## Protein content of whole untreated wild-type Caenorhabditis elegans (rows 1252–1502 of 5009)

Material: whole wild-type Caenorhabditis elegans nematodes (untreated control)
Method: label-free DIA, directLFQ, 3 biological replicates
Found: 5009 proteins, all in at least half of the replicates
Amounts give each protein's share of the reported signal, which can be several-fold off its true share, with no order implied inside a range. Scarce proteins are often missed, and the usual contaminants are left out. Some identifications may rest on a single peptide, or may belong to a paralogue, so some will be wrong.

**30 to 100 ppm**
acox-1.1 Acyl-coenzyme A oxidase acox-1.1
acox-1.5 Probable acyl-coenzyme A oxidase acox-1.5
acp-1 Putative acid phosphatase 1
act-1/act-3 Actin-1
agl-1 Glycogen debranching enzyme
aipl-1 Anaphase-promoting complex subunit 4-like WD40 domain-containing protein
alx-1 Apoptosis-linked gene 2-interacting protein X 1
aly-3 Chromatin target of PRMT1 protein C-terminal domain-containing protein
anat-1 N-acetyltransferase domain-containing protein
ani-2 Anillin-like protein 2
aos-1 SUMO-activating enzyme subunit aos-1
aprt-1 Adenine phosphoribosyltransferase
asp-14 Peptidase A1 domain-containing protein
aspC Aspartate aminotransferase
atx-2 Ataxin-2 homolog
B0379.1 Uncharacterized protein
B0511.6 ATP-dependent RNA helicase
bicd-1 Protein bicaudal D homolog
bli-1 Cuticle collagen bli-1
C01B10.11 DUF7596 domain-containing protein
C10C5.3 N-acyl-aliphatic-L-amino acid amidohydrolase
C32E8.9 Ethylmalonyl-CoA decarboxylase
C34C12.8 GrpE protein homolog, mitochondrial
C35B1.5 Thioredoxin domain-containing protein
C39E9.8 DUF19 domain-containing protein
C45G9.5 Uncharacterized protein C45G9.5
C48B6.2 U3 small nucleolar ribonucleoprotein protein imp3
cdc-42 Cell division control protein 42 homolog
cdk-1 Cyclin-dependent kinase 1
cdr-2 CaDmium Responsive
CELE_E01G4.6 CPG4 domain-containing protein
CELE_E02D9.1 K Homology domain-containing protein
CELE_F10E7.5 Ribosome assembly factor mrt4
CELE_F13H8.2 Small-subunit processome Utp12 domain-containing protein
CELE_F18A1.7 Chondroitin proteoglycan 4 domain-containing protein
CELE_F25E2.2 Abnormal cell migration protein 18-like fibronectin type I domain-containing protein
CELE_F25H2.4 MPN domain-containing protein
CELE_F39H2.3 Aminomethyltransferase folate-binding domain-containing protein
CELE_F40A3.6 Uncharacterized protein
CELE_F46G10.1 BTB domain-containing protein
CELE_F49D11.10 WD_REPEATS_REGION domain-containing protein
CELE_F52B5.2 Protein kinase domain-containing protein
CELE_F54E2.1 CUB_2 domain-containing protein
CELE_F55B11.2 DUF19 domain-containing protein
CELE_F55B11.3 DUF19 domain-containing protein
CELE_F55F8.2 ATP-dependent RNA helicase
CELE_F56A11.5 MOSC domain-containing protein
CELE_H03A11.2 NLPC_P60 domain-containing protein
CELE_H06H21.8 CHK kinase-like domain-containing protein
CELE_H17B01.2 Collagen alpha-5(IV) chain
CELE_M106.3 Prostaglandin reductase 2
CELE_R02F2.7 Myb-binding protein 1A-like protein
CELE_T02D1.8 DUF4440 domain-containing protein
CELE_T03G6.3 Ectonucleotide pyrophosphatase/phosphodiesterase family member 6
CELE_T07C4.3 ANK_REP_REGION domain-containing protein
CELE_T10B5.3 Small-subunit processome Utp12 domain-containing protein
CELE_T10F2.2 Mitochondrial ornithine transporter 1
CELE_T12D8.9 Protein PFC0760c-like
CELE_T25G3.3 60S ribosomal export protein NMD3
CELE_W01A11.1 Epoxide hydrolase
CELE_W04C9.4 Uncharacterized protein
CELE_W04G3.5 Ribose-phosphate pyrophosphokinase N-terminal domain-containing protein
CELE_Y32F6A.5 Retinoid-inducible serine carboxypeptidase
CELE_Y37E11B.5 tRNA-dihydrouridine(47) synthase [NAD(P)(+)]
CELE_Y38F2AR.12 5-oxoprolinase
CELE_Y41C4A.32 Beta'-coat protein
CELE_Y45F10D.7 WD_REPEATS_REGION domain-containing protein
CELE_Y54E10A.6 B3/B4 tRNA-binding domain-containing protein
CELE_Y54E2A.4 Activating signal cointegrator 1 complex subunit 3
CELE_Y54F10AR.1 Phosphatidylinositol transfer protein N-terminal domain-containing protein
CELE_Y54G11A.2 Coiled-coil domain-containing protein 25
CELE_Y55F3AR.2 Thioredoxin domain-containing protein
CELE_Y57G11B.5 DUF19 domain-containing protein
CELE_Y61A9LA.10 Bms1-type G domain-containing protein
CELE_Y65B4A.8 Cytidyltransferase-like domain-containing protein
CELE_Y75B8A.7 U3 small nucleolar ribonucleoprotein protein MPP10
CELE_Y82E9BR.18 Nuclear export mediator factor NEMF
CELE_Y92H12A.5 tRNA (32-2'-O)-methyltransferase regulator THADA
CELE_ZC247.1 63 kDa sperm flagellar membrane protein
CELE_ZK856.7 Secreted protein
cest-33 Esterase cest-33
cht-3 Chitinase-like protein C25A8.4
cle-1 Fibronectin type-III domain-containing protein
cnp-2 Calcineurin-interacting protein 2
copz-1 Probable coatomer subunit zeta
coq-8 Atypical kinase coq-8, mitochondrial
cox-4 Cytochrome c oxidase subunit 4
cul-3 Cullin-3
cyn-15 peptidylprolyl isomerase
dgn-1 Dystroglycan 1
dhs-14 DeHydrogenases, Short chain
dhs-21 L-xylulose reductase
dhs-22 DeHydrogenases, Short chain
disl-2 DIS3-like exonuclease 2
dnc-1 Dynactin subunit 1
dpf-3 Dipeptidyl Peptidase Four (IV) family
dpm-1 Dolichol-phosphate mannosyltransferase subunit 1
dut-1 dUTP diphosphatase
dyci-1 WD_REPEATS_REGION domain-containing protein
ech-2 Enoyl-CoA hydratase domain-containing protein 3, mitochondrial
ech-7 Probable enoyl-CoA hydratase, mitochondrial
edc-4 FHA domain-containing protein
eef-1B.2 Probable elongation factor 1-beta/1-delta 2
eif-3.E Eukaryotic translation initiation factor 3 subunit E
elpc-1 Elongator complex protein 1
emb-5 Suppressor of Ty 6 homolog
emg-1 Ribosomal RNA small subunit methyltransferase nep-1
F25B5.6 Putative folylpolyglutamate synthase
F37F2.2 Probable signal recognition particle 19 kDa protein
F55F8.3 Periodic tryptophan protein 2 homolog
fars-2 phenylalanine--tRNA ligase
fat-4 Delta(5) fatty acid desaturase fat-4
fkb-3 peptidylprolyl isomerase
fkb-4 peptidylprolyl isomerase
fnta-1 Protein farnesyltransferase/geranylgeranyltransferase type-1 subunit alpha
fust-1 RNA-binding protein FUS
garr-1 Probable H/ACA ribonucleoprotein complex subunit 1-like protein
gbf-1 Golgi-specific brefeldin A-resistance guanine nucleotide exchange factor 1 homolog
gldi-2 EGF-like domain-containing protein
gly-5 Polypeptide N-acetylgalactosaminyltransferase 5
gss-1 Glutathione synthetase
gst-1 Glutathione S-transferase P
gst-25 Glutathione S-transferase
guk-1 guanylate kinase
gyg-2 glycogenin glucosyltransferase
haf-4 ABC-type antigen peptide transporter
hcf-1 Host cell factor homolog hcf-1
heh-1 Putative protein heh-1
hil-4 Histone H1.4
him-1 Structural maintenance of chromosomes protein 1
hipr-1 Huntington interacting protein related 1
his-24 Histone 24
hprt-1 Hypoxanthine phosphoribosyltransferase
hxk-2 Phosphotransferase
hxk-3 Phosphotransferase
ifd-1 Intermediate filament protein ifd-1
ife-2 Eukaryotic translation initiation factor 4E-2
imb-1 Importin N-terminal domain-containing protein
immt-1 MICOS complex subunit MIC60-1
inx-12 Innexin-12
ipla-1 Intracellular phospholipase A1
isw-1 Chromatin-remodeling complex ATPase chain isw-1
K02D10.1 Putative NipSnap protein K02D10.1
kin-1 cAMP-dependent protein kinase catalytic subunit
kola-4 VWFA domain-containing protein
lcmt-1 Leucine carboxyl methyltransferase 1
lec-10 Galectin
lec-8 Probable galaptin lec-8
let-418 Protein let-418
letm-1 Mitochondrial proton/calcium exchanger protein
lgc-34 Neurotransmitter-gated ion-channel ligand-binding domain-containing protein
lotr-1 HTH OST-type domain-containing protein
lron-7 LRRCT domain-containing protein
lys-1 Lysozyme-like protein 1
mac-1 Protein mac-1
map-1 Methionine aminopeptidase
mca-2 Calcium-transporting ATPase
mog-2 Probable U2 small nuclear ribonucleoprotein A'
mop-25.2 MO25-like protein 2
mpk-1 Mitogen-activated protein kinase mpk-1
mrpl-10 Large ribosomal subunit protein uL10m
mrpl-11 Large ribosomal subunit protein uL11m
mrpl-15 Large ribosomal subunit protein uL15m
mrpl-18 Large ribosomal subunit protein uL18m
mrpl-24 Large ribosomal subunit protein uL24m
mrpl-28 Large ribosomal subunit protein bL28m
mrpl-46 Large ribosomal subunit protein mL46
mrpl-9 Large ribosomal subunit protein bL9m
mrps-14 Small ribosomal subunit protein uS14m
mrps-18C Large ribosomal subunit protein uL3m
mrps-30 Mitochondrial Ribosomal Protein, Small
nasp-2 Tetratricopeptide SHNi-TPR domain-containing protein
ncbp-1 Nuclear cap-binding protein subunit 1
nkat-3 Kynurenine--oxoglutarate transaminase
npp-18 Nucleoporin SEH1
nuo-6 NADH dehydrogenase [ubiquinone] 1 beta subcomplex subunit 4
odr-8 Ufm1-specific protease
ostd-1 Dolichyl-diphosphooligosaccharide--protein glycosyltransferase subunit 2
pat-6 Paralyzed arrest at two-fold protein 6
pgp-2 ABC-type xenobiotic transporter
pid-3 Protein pid-3
plk-1 Serine/threonine-protein kinase plk-1
png-1 Peptide-N(4)-(N-acetyl-beta-glucosaminyl)asparagine amidase
pno-1 RNA-binding protein pno-1
pph-5 Serine/threonine-protein phosphatase 5
prmt-5 Protein arginine N-methyltransferase 5
puf-5 Pumilio domain-containing protein 5
raga-1 GTP-binding protein
ragc-1 Ras-related GTP-binding protein C
rbd-1 RRM domain-containing protein
rbm-34 RRM domain-containing protein
retr-1 Retrotransposon-like protein 1
rml-4 dTDP-D-glucose 4,6-dehydratase
rnp-7 U1 small nuclear ribonucleoprotein 70 kDa
rpa-2 Replication protein A C-terminal domain-containing protein
rpc-2 DNA-directed RNA polymerase subunit beta
rpoa-2 DNA-directed RNA polymerase I subunit RPA2 homolog
rps-21 Small ribosomal subunit protein eS21
rrp-1 Ribosomal RNA processing protein 1 homolog
rsks-1 Ribosomal protein S6 kinase beta
rsp-5 Probable splicing factor, arginine/serine-rich 5
rsp-8 RRM domain-containing protein
sbds-1 Ribosome maturation protein SBDS
sft-4 Surfeit locus protein 4 homolog
smc-4 Structural maintenance of chromosomes protein 4
smg-2 Regulator of nonsense transcripts 1
spl-3 sphinganine-1-phosphate aldolase
spp-10 Saposin B-type domain-containing protein
sptl-3 Serine palmitoyltransferase 3
syf-1 Pre-mRNA-splicing factor SYF1
T24H10.1 Putative transcription elongation factor S-II
tba-1 Tubulin alpha chain
tbh-1 Tyramine beta-hydroxylase
teg-4 Splicing factor 3B subunit 3
tns-1 Tensin homolog
tomm-22 Mitochondrial import receptor subunit TOM22 homolog
tpxl-1 TPX2 domain-containing protein
ttbk-8.2 non-specific serine/threonine protein kinase
ttc-4 Cns1/TTC4 wheel domain-containing protein
ttr-18 Transthyretin-like family protein
ttr-24 TransThyretin-Related family domain
tufm-2 protein-synthesizing GTPase
twf-2 Twinfilin
txdc-17 Thioredoxin domain-containing protein 17
txdc-9 Thioredoxin domain-containing protein 9
tyr-4 ShKT domain-containing protein
uaf-2 Splicing factor U2AF 35 kDa subunit
ubc-20 UBC core domain-containing protein
ufd-1 Ubiquitin fusion degradation protein 1 homolog
ugt-12 glucuronosyltransferase
ugt-26 UDP-glucuronosyltransferase
ugt-61 UDP-glucuronosyltransferase
ule-1 Chitin-binding type-2 domain-containing protein
ule-2 Uterine Lumin Expressed/locailized
utp-20 DRIM domain-containing protein
vha-10 Probable V-type proton ATPase subunit G
vha-20 Vacuolar H ATPase
vpr-1 Major sperm protein
vps-29 Vacuolar protein sorting-associated protein 29
vps-35 Vacuolar protein sorting-associated protein 35
wdr-12 Ribosome biogenesis protein WDR12 homolog
wrk-1 Ig-like domain-containing protein
xrn-2 5'-3' exoribonuclease 2 homolog
Y39B6A.33 Ribosome biogenesis protein NOP53
y62h9a.4 DUF4362 domain-containing protein
Y92H12BL.1 Threonylcarbamoyladenosine tRNA methylthiotransferase
ymel-1 ATP-dependent zinc metalloprotease YME1 homolog
ZK1127.4 Protein BCCIP homolog
ZK1307.1 Uncharacterized protein ZK1307.1
ZK673.2 Probable adenylate kinase isoenzyme ZK673.2
znf-598 RING-type E3 ubiquitin transferase